Zea mays AR4 (Aldose reductase)

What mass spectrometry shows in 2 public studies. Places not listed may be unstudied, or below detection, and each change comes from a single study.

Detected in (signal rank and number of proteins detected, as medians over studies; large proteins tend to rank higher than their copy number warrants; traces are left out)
- leaf  rank 1200 of 1700 (1 study)

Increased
- roots of greenhouse-grown maize plants inoculated with Andropogon virginicus soil rhizobiota | live vs autoclaved Andropogon inoculum, both under ambient moisture | 11× (n=3)

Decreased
- leaves of drought-sensitive popcorn inbred line L61 (Zea mays var. everta) | water stress vs well-watered | 5.3× (n=3)